gpmI (2,3-bisphosphoglycerate-independent phosphoglycerate mutase) in Pseudomonas aeruginosa [Q9HU53]

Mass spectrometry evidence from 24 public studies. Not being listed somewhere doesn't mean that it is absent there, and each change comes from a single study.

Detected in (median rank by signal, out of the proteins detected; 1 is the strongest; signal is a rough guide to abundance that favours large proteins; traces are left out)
  cultured cells (Pseudomonas aeruginosa with Pseudomonas phage WCHPA-P1): rank 250 of 3400 (1 study)
  cultured cells (Pseudomonas aeruginosa with Pseudomonas phage phiKZ): rank 290 of 3000 (2 studies, 200 to 390)
  cultured cells: rank 410 of 2600 (20 studies, middle half 320 to 520)
  intracellular in epithelial cells (Pseudomonas aeruginosa with Homo sapiens): rank 660 of 4200 (1 study)
  pellicle biofilm: rank 1100 of 1800 (1 study)

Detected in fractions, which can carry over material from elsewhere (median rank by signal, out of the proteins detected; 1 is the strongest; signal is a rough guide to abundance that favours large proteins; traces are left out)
  cultured cells, soluble fraction: rank 280 of 2200 (1 study)
  cultured cells, membranes: rank 800 of 3600 (1 study)

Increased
  nutrient-replete growth vs 48 h nitrogen starvation, in Pseudomonas aeruginosa UCBPP-PA14 cells in MOPS minimal medium: 2.5x (n=4)

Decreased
  carbenicillin (4 h) vs untreated 4 h control, in Pseudomonas aeruginosa clinical isolate LESB58 grown in cation-adjusted Mueller-Hinton broth: 1.6x (n=4)